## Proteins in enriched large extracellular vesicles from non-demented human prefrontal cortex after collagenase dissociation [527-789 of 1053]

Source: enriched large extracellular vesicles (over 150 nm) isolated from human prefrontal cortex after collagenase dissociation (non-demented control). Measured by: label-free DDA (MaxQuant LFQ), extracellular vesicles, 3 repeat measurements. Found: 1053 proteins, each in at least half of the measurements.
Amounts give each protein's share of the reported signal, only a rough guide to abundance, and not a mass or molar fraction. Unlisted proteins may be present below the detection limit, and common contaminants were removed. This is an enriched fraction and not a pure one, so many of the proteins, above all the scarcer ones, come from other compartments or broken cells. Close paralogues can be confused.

rank	gene	abundance (ppm)	annotated_in
527	P2RY12	140	cell membrane
528	ARPC4	140	cytoplasm and cytoskeleton
529	GPD2	140	mitochondrion
530	ENOPH1	140	cytoplasm and nucleus
531	LGI1	140	secreted and synapse
532	DYNLL2	140	cytoplasm and cytoskeleton
533	IPO5	140	cytoplasm and nucleus
534	PPP3R1	140	cytoplasm and cytosol
535	ITGA1	140	membrane
536	HACD3	140	endoplasmic reticulum
537	SCCPDH	140	
538	HSD17B4	140	peroxisome
539	CD82	140	cell membrane and cytoplasmic vesicle
540	EZR	130	apical cell membrane and cell projection
541	BIN1	130	nucleus and cytoplasm
542	PSMB1	130	cytoplasm and nucleus
543	PEPD	130	
544	EEF1A2	130	endoplasmic reticulum
545	PADI2	130	cytoplasm
546	DECR1	130	mitochondrion
547	CCT2	130	cytoplasm
548	NRXN3	130	presynaptic cell membrane
549	SLC44A1	130	cell membrane and mitochondrion
550	PDHB	130	mitochondrion
551	PON2	130	membrane
552	SFXN3	130	mitochondrion
553	PFKL	130	cytoplasm
554	REEP5	130	endoplasmic reticulum and sarcoplasmic reticulum membrane
555	APEH	130	cytoplasm
556	CNTFR	130	cell membrane
557	EHD3	130	recycling endosome membrane and cell membrane
558	GPD1L	130	cytoplasm
559	ATP6V1F	130	cytoplasmic vesicle and secretory vesicle
560	NCEH1	130	cell membrane and microsome
561	CAPN2	130	cytoplasm and cell membrane
562	GNPDA1	130	cytoplasm
563	NTRK2	130	cell membrane and endosome membrane
564	GGT5	120	membrane
565	OLA1	120	cytoplasm and nucleus
566	S100A6	120	nucleus and cytoplasm
567	BCAP31	120	endoplasmic reticulum
568	KCTD12	120	presynaptic cell membrane and postsynaptic cell membrane
569	CYBB	120	cell membrane
570	HAPLN4	120	secreted and extracellular space
571	ATP5MG	120	mitochondrion
572	CLIC4	120	cytoplasm and cytoskeleton
573	PTGDS	120	rough endoplasmic reticulum and nucleus
574	UBE2N/UBE2NL	120	nucleus and cytoplasm
575	PHYHIPL	120	
576	PRKACB	120	cytoplasm and cell membrane
577	SEPTIN3	120	cytoplasm and cytoskeleton
578	RHOG	120	cell membrane
579	PHB1	120	mitochondrion and nucleus
580	FH	120	mitochondrion and cytoplasm
581	CTNNB1	120	cytoplasm and nucleus
582	RPN1	110	endoplasmic reticulum and melanosome
583	PGLS	110	cytoplasm
584	PRXL2A	110	cytoplasm and secreted
585	ENDOD1	110	secreted
586	PSMA4	110	cytoplasm and nucleus
587	HLA-DRB1	110	cell membrane and endoplasmic reticulum
588	ARL6IP5	110	endoplasmic reticulum and cell membrane
589	PCYOX1	110	lysosome
590	ADD3	110	cytoplasm and cytoskeleton
591	GLS	110	mitochondrion and cytoplasm
592	ATP6V1G2	110	melanosome and cytoplasmic vesicle
593	CPNE5/CPNE9/CPNE8	110	perikaryon and cell projection
594	ACTR1B	110	cytoplasm and cytoskeleton
595	EPHA4	110	cell membrane and cell projection
596	LANCL2	110	nucleus and cytoplasm
597	PDXK	110	cytoplasm and cytosol
598	PDIA4	110	endoplasmic reticulum and melanosome
599	MTCH2	110	mitochondrion
600	SLC6A17	110	cytoplasmic vesicle and secretory vesicle
601	LINGO1	110	cell membrane
602	TBC1D24	110	cell membrane and cytoplasm
603	MAG	110	cell membrane and membrane raft
604	MGST3	110	mitochondrion
605	PPP5C	110	nucleus and cytoplasm
606	F3	110	membrane and secreted
607	SPTB	110	cytoplasm and cytoskeleton
608	CAPNS1/CAPNS2	110	cytoplasm and cell membrane
609	PRPS1	110	
610	SLC30A3	100	cytoplasmic vesicle and secretory vesicle
611	RAB3C	100	cell membrane
612	PODXL	100	apical cell membrane and cell projection
613	CD44	100	cell membrane and cell projection
614	NRAS	100	cell membrane and Golgi
615	SLC12A5	100	cell membrane and cell projection
616	WARS1	100	cytoplasm
617	LAMP2	100	lysosome and endosome membrane
618	SFXN5	100	mitochondrion
619	HADHB	100	mitochondrion and endoplasmic reticulum
620	F13A1	100	cytoplasm and secreted
621	PSMA6	100	cytoplasm and nucleus
622	PLXNA1	100	cell membrane
623	CNTN2	100	cell membrane
624	TECR	100	endoplasmic reticulum
625	HPX	100	secreted
626	ARHGAP1	99	cytoplasm
627	SLC4A10/SLC4A8	99	basolateral cell membrane and apical cell membrane
628	LRRC8A	99	cell membrane and lysosome
629	DDB1	98	cytoplasm and nucleus
630	ARPC1A	98	cytoplasm and cytoskeleton
631	IDH1	98	cytoplasm and cytosol
632	MVP	98	cytoplasm and nucleus
633	PRKAR2A	98	cytoplasm and cell membrane
634	CEND1	97	membrane
635	TMEM30A	97	membrane and cell membrane
636	G6PD	96	cytoplasm and cytosol
637	PRKCSH	96	endoplasmic reticulum
638	ENTPD1	96	membrane and caveola
639	ISYNA1	95	cytoplasm
640	TPM1	95	cytoplasm and cytoskeleton
641	HPCAL4	95	
642	CALB1	94	
643	JAM2	94	cell membrane and cell junction
644	ARPC3	94	cytoplasm and cytoskeleton
645	APOA1	93	secreted
646	PLCD1	93	
647	GSTM5	93	cytoplasm
648	NDRG4	92	cytoplasm and cytosol
649	PDCD6	92	endoplasmic reticulum and cytoplasmic vesicle
650	NDUFA10	92	mitochondrion
651	PLD3	91	endoplasmic reticulum and lysosome
652	PLS3	91	cytoplasm
653	IMMT	90	mitochondrion
654	DSTN	89	
655	ARF4	88	Golgi and membrane
656	NEFM	87	cytoplasm and cytoskeleton
657	KRAS	87	cell membrane and endomembrane system
658	CTSB	86	lysosome and melanosome
659	IQGAP1	86	cell membrane and nucleus
660	NAP1L1	86	
661	TPM3	85	cytoplasm and cytoskeleton
662	NDUFA9	85	mitochondrion
663	PNP	84	cytoplasm
664	PPT1	84	lysosome and secreted
665	NECTIN1	83	cell membrane and cell junction
666	NUTF2	83	cytoplasm and cytosol
667	HMGB1	83	nucleus and chromosome
668	S100A11	83	cytoplasm and nucleus
669	TGM2	82	cytoplasm and cytosol
670	CADPS	82	synapse and cytoplasmic vesicle
671	LGALS3BP	82	secreted and extracellular space
672	FABP3	82	cytoplasm
673	CES1	81	endoplasmic reticulum and cytoplasm
674	CD38	81	cell surface and membrane
675	PDXP	81	cytoplasm and cytosol
676	GLIPR2	80	Golgi
677	PCBP1	80	nucleus and cytoplasm
678	GSR	80	mitochondrion and cytoplasm
679	GGCT	80	
680	MPI	79	cytoplasm
681	RAB21	78	endoplasmic reticulum and Golgi
682	CPT1A	78	mitochondrion
683	DNAJC6	77	cytoplasmic vesicle and clathrin-coated vesicle
684	PLXNA4	77	cell membrane
685	SLC2A5	77	apical cell membrane and cell membrane
686	SLC24A2	77	cell membrane
687	GRIA2	76	cell membrane and postsynaptic cell membrane
688	ENG	76	cell membrane
689	ADD2	75	cytoplasm and cytoskeleton
690	HPCA	75	cytoplasm and cytosol
691	CRYZ	75	cytoplasm
692	NDUFB4	74	mitochondrion
693	IGHM	74	secreted and cell membrane
694	ILVBL	74	endoplasmic reticulum
695	HLA-DRA	74	cell membrane and endoplasmic reticulum
696	PSMA5	74	cytoplasm and nucleus
697	ADAM10	73	cell membrane and Golgi
698	GPR37L1	73	cell membrane and cell projection
699	CP	73	secreted
700	RPL18	73	cytoplasm and cytosol
701	PLXNB2	72	cell membrane
702	SEPTIN9	72	cytoplasm and cytoskeleton
703	GLG1	71	Golgi and cytoplasm
704	CDH2	71	cell membrane and sarcolemma
705	PRKCB	71	cytoplasm and nucleus
706	SCN2B	70	cell membrane and cell projection
707	BST1	70	cell membrane
708	GNA11	69	cell membrane and cytoplasm
709	HLA-C	69	cell membrane and endoplasmic reticulum
710	YARS1	69	cytoplasm and nucleus
711	KCNA2/KCNA1/KCNA3	69	cell membrane and membrane
712	RPL7A	69	cytoplasm
713	CYBRD1	69	cell membrane and apical cell membrane
714	FGG	69	secreted
715	CPM	68	cell membrane
716	PCMT1	68	cytoplasm and cytosol
717	RPL27	67	cytoplasm and cytosol
718	ARG1	67	cytoplasm and cytoplasmic granule
719	CYB5R1	67	membrane
720	PSMD2	67	
721	YKT6	66	cytoplasm and cytosol
722	RAB5B	66	cell membrane and early endosome membrane
723	RRAS	66	cell membrane
724	PHYHIP	66	
725	ADAM23	66	cell membrane and secreted
726	PSMB5	65	cytoplasm and nucleus
727	CAP2	65	cell membrane
728	GLOD4	65	mitochondrion
729	NRXN1	65	presynaptic cell membrane
730	PRKCG	65	cytoplasm and perinuclear region
731	HINT3	64	cytoplasm and nucleus
732	TM9SF2	64	endosome membrane and Golgi
733	LETM1	64	mitochondrion
734	PIP4K2B	63	endoplasmic reticulum and cell membrane
735	ACLY	63	cytoplasm and cytosol
736	PRAF2	63	endosome membrane
737	TPPP	63	Golgi and cytoplasm
738	SLC6A7	63	synaptic cell membrane
739	AP2S1	63	cell membrane and membrane
740	PSMB3	63	cytoplasm and nucleus
741	SEPTIN6	63	cytoplasm and cytoskeleton
742	OPA1	62	mitochondrion
743	DDOST	62	endoplasmic reticulum
744	CACNA2D3	62	membrane
745	ENTPD2	61	cell membrane and endoplasmic reticulum
746	EHD2	61	cell membrane and membrane
747	MAPK3	61	cytoplasm and nucleus
748	SCN2A	61	cell membrane
749	PLSCR1	61	cell membrane and nucleus
750	ITGA6	61	cell membrane
751	GNB5	61	membrane
752	SLC14A1	60	cell membrane and basolateral cell membrane
753	XRCC6	60	nucleus and chromosome
754	RPL7	60	cytoplasm
755	SLC7A8	60	cell membrane and basolateral cell membrane
756	NDUFB9	60	mitochondrion
757	PPA1	59	cytoplasm
758	RHEB	59	endomembrane system and lysosome
759	TXN	59	nucleus and cytoplasm
760	CYB5B	59	mitochondrion
761	PSMA3	59	cytoplasm and nucleus
762	INPP5A	59	cell membrane and cell projection
763	PDGFRB	59	cell membrane and cytoplasmic vesicle
764	TSN	59	cytoplasm and nucleus
765	RPS3	58	cytoplasm and nucleus
766	PSME1	58	
767	AKR1C1/AKR1C3	58	cytoplasm and cytosol
768	ACO1	58	cytoplasm and cytosol
769	TRIM2	58	cytoplasm
770	CLDN5	58	cell junction and tight junction
771	AGL	58	cytoplasm
772	NARS1	58	cytoplasm
773	ACTR3B	58	cytoplasm and cytoskeleton
774	KIF5B	58	cytoplasm and cytoskeleton
775	ATP9A	57	early endosome membrane and recycling endosome membrane
776	COPA	57	cytoplasm and Golgi
777	CLIC1	57	nucleus and cytoplasm
778	STMN1/STMN2	57	cytoplasm and cytoskeleton
779	LYN	57	cell membrane and nucleus
780	PFN1	57	cytoplasm and cytoskeleton
781	FGB	56	secreted
782	AQP1	56	cell membrane
783	SUCLA2	56	mitochondrion
784	SORD	56	mitochondrion and cell projection
785	RAP2A	55	midbody and cell projection
786	TXNRD1	55	cytoplasm and nucleus
787	CCT5	55	cytoplasm and cytoskeleton
788	AP1B1	55	Golgi and cytoplasmic vesicle
789	HDHD2	55	